Mus musculus Rpp38 Ribonuclease P protein subunit p38

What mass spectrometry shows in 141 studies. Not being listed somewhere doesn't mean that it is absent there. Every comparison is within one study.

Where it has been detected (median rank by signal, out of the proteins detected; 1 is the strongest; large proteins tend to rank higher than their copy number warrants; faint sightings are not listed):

pluripotent stem cells  #1800 of 7000 (1 study)
hepatoma cells  #2600 of 8600 (1 study)
pancreatic cancer organoids  #2000 of 5100 (1 study)
embryo head  #2500 of 7400 (1 study)
cancer-associated fibroblasts  #2200 of 5500 (1 study)
Neuro-2a cells  #2800 of 7200 (2 studies, 1600 to 3900)
neural stem cells  #2600 of 6000 (2 studies, 1800 to 3500)
spermatogonia  #2600 of 5900 (2 studies, 1900 to 3300)
muscle stem cells  #2900 of 6900 (1 study)
primary myoblasts  #2700 of 6000 (1 study)
BV-2 cells  #3200 of 8100 (1 study)
T cells  #3100 of 7400 (1 study)
lymph node T cells  #3100 of 7000 (1 study)
Pfa1 cells  #2400 of 4100 (1 study)
neuroblastoma tumor  #3500 of 8200 (2 studies, 3000 to 4000)
immortalized bone marrow-derived macrophages  #3100 of 6300 (1 study)
CD8+ T cells  #3200 of 6800 (10 studies, middle half 2700 to 3400)
CGR8 cells  #3000 of 6000 (1 study)
embryonic stem cells  #2800 of 5200 (19 studies, middle half 2700 to 3100)
IMG microglial cells  #3500 of 7700 (2 studies, 3000 to 4000)
activated B cells  #3500 of 7800 (2 studies, 3000 to 4100)
spermatocytes  #3500 of 7000 (1 study)
Th2 cells  #3600 of 7200 (2 studies, 3300 to 3800)
lung adenocarcinoma cells  #3100 of 5500 (1 study)
NIH-3T3 cells  #3500 of 6800 (1 study)
activated CD4+ T cells  #2900 of 4600 (2 studies, 2900 to 3000)
immortalized macrophages  #3000 of 4900 (1 study)
CD4+ T cells  #3700 of 7200 (4 studies, 3400 to 4300)
MEF cells  #3200 of 5100 (1 study)
embryonic fibroblasts  #3700 of 6800 (12 studies, middle half 3000 to 4300)
naive CD4+ T cells  #3000 of 4500 (1 study)
blastocyst  #3200 of 5100 (2 studies, 2900 to 3500)
spleen B cells  #3500 of 5900 (2 studies, 3400 to 3600)
B16-F10 cells  #3900 of 7400 (1 study)
RAW264.7 cells  #3400 of 5700 (2 studies, 3300 to 3600)
LM3 cells  #3500 of 5800 (1 study)
BMA3.1A7 cells  #3400 of 5500 (1 study)
spleen  #4100 of 8100 (5 studies, 3300 to 4500)
marginal zone B cells  #3200 of 4900 (1 study)
retina  #3500 of 5800 (1 study)
splenic marginal zone B cells  #3200 of 4900 (1 study)
pancreatic islets  #4200 of 8500 (2 studies, 3100 to 5400)
embryo  #3500 of 5700 (1 study)
C2C12 cells  #3600 of 6100 (2 studies, 3300 to 4000)
J774A.1 cells  #3600 of 5900 (1 study)
liver  #4100 of 7200 (8 studies, middle half 3100 to 5000)
fibroblasts  #3300 of 4800 (1 study)
mIMCD3 cells  #3600 of 5400 (1 study)
ML-1 cells  #4100 of 7000 (1 study)
blood progenitor cells  #4500 of 8300 (1 study)
head  #3700 of 5800 (1 study)
pancreatic cancer cells  #4100 of 7100 (1 study)
small intestine  #4100 of 6900 (1 study)
LLC cells  #3700 of 5500 (1 study)
colon  #4800 of 9400 (2 studies, 4500 to 5200)
gastruloids  #3500 of 5000 (1 study)
lung  #4300 of 7100 (2 studies, 3700 to 4900)
thymus  #4600 of 8000 (1 study)
microglia  #4300 of 7200 (2 studies, 3900 to 4800)
cytotoxic T cells  #4200 of 6800 (3 studies, 4000 to 4200)
spinal cord macrophages  #4800 of 8400 (1 study)
colon epithelial cells  #4200 of 6200 (2 studies, 3200 to 5200)
tenocytes  #4200 of 6200 (1 study)
bone marrow-derived macrophages  #4300 of 6500 (3 studies, 3500 to 5400)
B cells  #4400 of 6800 (2 studies, 3900 to 4800)
mast cells  #4400 of 6600 (1 study)
somites  #4800 of 7500 (1 study)
posterior presomitic mesoderm  #4700 of 7400 (1 study)
anterior presomitic mesoderm  #4900 of 7500 (1 study)
Hepa 1-6 cells  #5300 of 7800 (1 study)
hippocampal neurons  #5500 of 8000 (1 study)
intestine  #5500 of 8000 (1 study)
testis  #6000 of 8900 (2 studies, 4600 to 7400)
glomeruli  #6400 of 9700 (1 study)

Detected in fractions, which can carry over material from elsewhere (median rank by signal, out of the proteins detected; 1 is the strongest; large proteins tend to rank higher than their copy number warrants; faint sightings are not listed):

pluripotent stem cells, chromatin  #1100 of 5600 (1 study)
C2C12 cells, nucleus  #1400 of 5800 (1 study)
embryonic stem cells, chromatin  #1500 of 6100 (2 studies, 820 to 2300)
embryonic stem cells, nucleus  #2000 of 6700 (1 study)

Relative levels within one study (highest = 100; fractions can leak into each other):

BV-2 cells 100, microglia 54, cultured microglia 12
fractions of 4T1 cells: motile vesicles 100, 2800 g pellet 40, large extracellular vesicles 38, small extracellular vesicles 35, down to blebbisomes 31

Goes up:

LPS + IL-4 stimulation vs naive [primary B cells from mouse lymph nodes, activated in culture]: 1.7× (n=3)
activated vs naive [primary B cells from mouse lymph nodes]: 2.8× (n=3)
LPS and IL-4 (24 h) vs naive [CD19+ B cells sorted from lymph nodes of adult C57BL/6 mice]: 1.5× (n=3)
anti-IgM + anti-CD40 (40 h) vs naive [B cells purified from lymph nodes of adult C57BL/6 mice]: 1.7× (n=3)
anti-IgM + anti-CD40 + IL-4 (40 h) vs naive [B cells purified from lymph nodes of adult C57BL/6 mice]: 1.6× (n=3)
blastocyst vs full-grown oocyte [blastocysts from C57BL/6J female x PWK/PhJ male mice, cultured in vitro from 8-cell embryos vs full-grown oocytes of C57BL/6J female mice]: quantified only in Blastocyst (n=2)
day 3 vs day 0 of reprogramming, wild-type [mouse embryonic fibroblasts and early iPSC colonies during reprogramming with Yamanaka factors]: quantified only in WT day 3 (n=3)
day 3 vs day 0 of reprogramming, CYLD-deficient [mouse embryonic fibroblasts and early iPSC colonies during reprogramming with Yamanaka factors]: 2.4× (n=3)
CpG vs mock [MutuDC dendritic cell line from mouse]: 1.6× (n=3)

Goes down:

4 weeks vs 1 week of age [brain of C57BL/6J mice]: 1.5× (n=9)
Clpp knockout plus Lonp1 knockdown vs control [immortalized mouse embryonic fibroblasts]: quantified only in control (n=3)
Lonp1 siRNA knockdown vs non-targeting siRNA, both in Clpp knockout cells [immortalized mouse embryonic fibroblasts]: quantified only in CLPP KO (n=3)
differentiated enterocyte-like state (Wnt inhibition with IWP-2) vs crypt-like state (Wnt stimulation with CHIR99021) [mini-gut organoids grown from mouse Lgr5+ intestinal stem cells in Matrigel]: 1.8× (n=3)
differentiated (Wnt inhibition, IWP-2) vs crypt-like (Wnt stimulation, CHIR99021) [mini-gut organoids grown in Matrigel from mouse Lgr5+ intestinal stem cells]: 1.7× (n=3)
IgE and IL-4 vs untreated [cultured primary mouse mast cells]: 1.6× (n=4)
IL-4 and IL-33 vs untreated [cultured primary mouse mast cells]: 1.8× (n=4)
IgE, IL-4 and IL-33 vs untreated [cultured primary mouse mast cells]: 1.7× (n=4)
cold (5 °C) vs thermoneutral (30 °C), 3 weeks [subcutaneous white adipose tissue of male C57BL/6J mice]: quantified only in sWAT thermoneutral (n=5)

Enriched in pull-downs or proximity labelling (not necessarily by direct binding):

Klf2 pull-down vs control pull-down [nuclear extracts of mouse embryonic stem cells incubated with beads]: 2× (n=2, technical repeats)

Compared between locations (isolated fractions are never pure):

MoVes vs small EVs [extracellular vesicles from mouse 4T1 breast cancer cells]: 3× higher (n=3)
MoVes vs large EVs [extracellular vesicles from mouse 4T1 breast cancer cells]: 2.2× higher (n=3)
villi vs crypts, both pair-fed [Mus musculus]: 3.2× higher (n=7)

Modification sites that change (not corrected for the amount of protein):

S221 phosphorylation (UID77449): 1 Gy X-rays vs unirradiated, 0.5 h after irradiation [mouse IB10 embryonic stem cells]: 3.4× higher (n=6)
S230 phosphorylation (Q80UU2): quizartinib (24 h) vs untreated [mouse Ba/F3 cells expressing FLT3-ITD with the insertion in the juxtamembrane domain]: 2.2× lower (n=4)
S230 phosphorylation (Q80UU2): etoposide (0.5 µM, 4 h) vs untreated [mouse embryonic stem cells grown in SILAC medium]: 1.7× lower (n=2)